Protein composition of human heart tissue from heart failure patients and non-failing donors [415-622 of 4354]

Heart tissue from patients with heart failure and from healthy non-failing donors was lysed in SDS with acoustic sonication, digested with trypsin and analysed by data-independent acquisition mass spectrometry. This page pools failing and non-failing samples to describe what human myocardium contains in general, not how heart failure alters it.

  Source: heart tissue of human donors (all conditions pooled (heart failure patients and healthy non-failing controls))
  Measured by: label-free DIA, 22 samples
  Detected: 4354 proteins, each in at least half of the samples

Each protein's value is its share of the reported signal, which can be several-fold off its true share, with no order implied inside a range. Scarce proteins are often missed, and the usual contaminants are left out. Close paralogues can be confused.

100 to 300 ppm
  ACADS
  ACADSB
  ACO1
  ACOT9
  ACSS1
  ACTN1
  ACYP2
  AGL
  AK2
  ALDH4A1
  ALDH5A1
  ALDH6A1
  ALDH7A1
  ANKRD2
  ANXA3
  AOC3
  APOOL
  ARF3/ARF1
  BCKDHA
  BLVRB
  C3
  CA1
  CALR
  CAPZA2
  CILP
  CLIC4
  CLTC
  CLU
  CMBL
  COL15A1
  COL18A1
  COQ5
  COQ6
  COQ8A
  COX7A2
  CPNE3
  CRP
  CRYZ
  CTNNA1
  CTNNA3
  CTNNB1
  CTSZ
  DMD
  DUSP3
  DYNC1H1
  ECI2
  EEF1A1
  EEF1G
  EHD4
  EIF4A2
  EIF5A
  EPDR1
  EZR
  FBLN5
  FIS1
  FITM2
  FN1
  GANAB
  GBE1
  GDI2
  GHITM
  GNAI2
  GRHPR
  GSTM3
  HAGH
  HBD
  HHATL
  HMGB1
  HNRNPC
  HSD17B10
  HSD17B4
  HSPB2
  IARS2
  IDH1
  ILK
  IMPA1
  ISOC1
  ITGA7
  ITGB1
  IVD
  LAMA5
  LAMB1
  LGALS3
  LIMS1
  LONP1
  LRPPRC
  LUM
  LYPLAL1
  MACROH2A1
  MCCC1
  MCCC2
  MFAP2
  MICOS10
  MICOS13
  MRTO4
  MT-ND1
  MT-ND4
  NCAM1
  NDUFB1
  NDUFB11
  NDUFB8
  NDUFV3
  NEXN
  NIPSNAP3A
  NIPSNAP3B
  NRAP
  OBSCN
  OLA1
  P4HB
  PACSIN3
  PAFAH1B1
  PALLD
  PARVA
  PCBD1
  PCBP1
  PCCB
  PDHX
  PDLIM3
  PFKL
  PFKP
  PIAS2
  PLIN4
  POTEI
  PPP1R12B
  PRKAR2A
  PRPS1
  PSMA4
  PSMA6
  PSMA7
  PSMB1
  PSMB5
  PSME3
  PTGDS
  PTGES2
  PTPN3
  QDPR
  RAB1B
  RAB21
  RAB2A
  RAB7A
  RAC1
  RACK1
  RALB
  REEP5
  REXO2
  RPL10
  RPL10A
  RPL12
  RPL14
  RPL18
  RPL22
  RPL24
  RPL26
  RPL27
  RPL27A
  RPL31
  RPL34
  RPL4
  RPL5
  RPL7
  RPL7A
  RPL8
  RPS11
  RPS13
  RPS16
  RPS2
  RPS20
  RPS23
  RPS25
  RPS3
  RPS4X
  RPS8
  RPS9
  RRAS
  RYR2
  S100A9
  SCCPDH
  SELENBP1
  SERPINC1
  SGCA
  SGCB
  SGCG
  SH3BGR
  SLC25A6
  SLIRP
  SNTA1
  SOD3
  STBD1
  SYNM
  SYNPO
  SYNPO2
  SYNPO2L
  TAGLN
  TBCA
  TFAM
  TIMM21
  TMEM109
  TOMM70
  TPT1
  TST
  TUBA8
  TUBB2A
  TUBB4A
  UBE2V1
  VAPA
  VCP
  VPS35L
  ZNF324/ZNF324B